Proteome of a second oxaborole-resistant Klebsiella pneumoniae mutant compared with its parent strain

A spontaneous oxaborole-resistant mutant of Klebsiella pneumoniae DSM30104 was grown with the wild-type parent in LB broth to early stationary phase, and whole-cell proteomes were compared. Antibacterial oxaboroles usually act on leucyl-tRNA synthetase (LeuRS), blocking protein synthesis.

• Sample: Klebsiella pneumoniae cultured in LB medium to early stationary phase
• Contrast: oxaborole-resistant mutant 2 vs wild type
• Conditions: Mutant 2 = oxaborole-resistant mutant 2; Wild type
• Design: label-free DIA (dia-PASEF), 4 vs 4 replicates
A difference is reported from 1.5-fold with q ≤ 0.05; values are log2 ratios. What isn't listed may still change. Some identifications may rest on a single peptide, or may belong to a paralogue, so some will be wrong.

Of 2507 proteins tested, 34 were higher and 13 lower in “Mutant 2” than in “Wild type”.

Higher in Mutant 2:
gene name	protein name	log2 fold change	same direction in
KPHS_14340	Transketolase domain protein	+1.9	4/4
KPHS_15650	Succinate dehydrogenase hydrophobic membrane anchor subunit	+1.6	4/4
KPHS_39970	Iron-regulated membrane protein	+1.6	4/4
tadA	tRNA-specific adenosine deaminase	+1.5	2/2
KPHS_08310	1,6-anhydro-N-acetylmuramyl-L-alanine amidase AmpD	+1.5	4/4
KPHS_06470	Keto-hydroxyglutarate-aldolase/keto-deoxy-phosphogluconate aldolase	+1.5	4/4
leuS	Leucine--tRNA ligase	+1.4	4/4
KPHS_17580	Oxygen-insensitive NADPH nitroreductase	+1.4	4/4
KPHS_03470	DNA-binding transcriptional regulator MelR	+1.4	4/4
lptE	LPS-assembly lipoprotein LptE	+1.3	4/4
KPHS_04110	tRNA threonylcarbamoyladenosine biosynthesis protein TsaE	+1.2	4/4
KPHS_18370	Outer membrane protein 1A/OmpK35 porin	+1.2	4/4
KPHS_07210	Inner membrane protein YaaH	+1.2	4/4
KPHS_50930	Mannosyl-glycoprotein endo-beta-N-acetylglucosamidase	+1.2	4/4
KPHS_43920	Inner membrane protein	+1.2	4/4
KPHS_25900	Mannose-6-phosphate isomerase	+1.1	4/4
KPHS_08350	Aromatic amino acid transport protein AroP	+1.0	4/4
argC	N-acetyl-gamma-glutamyl-phosphate reductase	+1.0	4/4
fucK	L-fuculokinase	+0.9	4/4
KPHS_49260	Sensor histidine kinase EnvZ	+0.9	4/4
KPHS_p201510	Mediator of plasmid stability	+0.9	4/4
KPHS_52390	DUF1198 domain-containing protein	+0.9	4/4
KPHS_24980	General substrate transporter	+0.9	4/4
KPHS_08620	ATP-binding component of a transport system	+0.8	4/4
KPHS_18350	Enzyme	+0.8	4/4
fis	DNA-binding protein Fis	+0.7	4/4
KPHS_17120	DEOR-type transcriptional regulator	+0.7	4/4
KPHS_13060	YdgH/BhsA/McbA-like domain-containing protein	+0.7	4/4
nudJ	Phosphatase NudJ	+0.6	4/4
zapB	Cell division protein ZapB	+0.6	4/4
KPHS_23340	Zinc-binding oxidoreductase	+0.6	4/4
rnhA	Ribonuclease H	+0.6	4/4
KPHS_16170	Pectinesterase	+0.6	4/4

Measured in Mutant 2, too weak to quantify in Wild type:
gene	protein name	replicates detected
KPHS_49380	4-alpha-glucanotransferase	4/4

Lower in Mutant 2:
gene name	description	log2 fold change	same direction in
KPHS_08610	Carbonic anhydrase	-4.3	3/3
KPHS_45720	Esterase YqiA	-2.3	4/4
KPHS_02350	shikimate dehydrogenase (NADP(+))	-1.9	4/4
KPHS_46740	Transport protein	-1.3	2/2
tatE	Probable Sec-independent protein translocase protein TatE	-1.3	3/3
dnaQ	DNA polymerase III subunit epsilon	-1.1	2/2
murQ	N-acetylmuramic acid 6-phosphate etherase	-1.1	4/4
KPHS_20600	YbaK/aminoacyl-tRNA synthetase-associated domain-containing protein	-1.0	4/4
sfsA	Sugar fermentation stimulation protein homolog	-0.9	4/4
KPHS_41130	DNA-binding transcriptional repressor SrlR	-0.9	4/4
KPHS_21120	ABC transporter substrate-binding protein	-0.9	4/4
KPHS_38550	Ethanolamine ammonia-lyase reactivase	-0.8	4/4
priA	Primosomal protein N'	-0.8	4/4

Leucyl-tRNA synthetase rises about 2.7-fold, in line with overproduction of the drug target. A carbonic anhydrase (KPHS_08610) drops about 20-fold, and the OmpK35 porin and the LPS-assembly lipoprotein LptE increase, pointing to changes in the cell envelope as well.